# Chlorocebus sabaeus MCM5 (DNA helicase)

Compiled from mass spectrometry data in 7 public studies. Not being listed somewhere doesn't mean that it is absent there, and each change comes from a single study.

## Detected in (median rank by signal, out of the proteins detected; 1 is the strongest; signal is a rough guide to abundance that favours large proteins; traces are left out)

* COS-7 cells | #210 of 7900 (1 study)
* Vero E6 cells (Chlorocebus sabaeus with Severe acute respiratory syndrome coronavirus 2) | #500 of 2900 (6 studies, 320 to 2500)
* Vero E6 cells | #2200 of 5100 (2 studies, 2100 to 2300)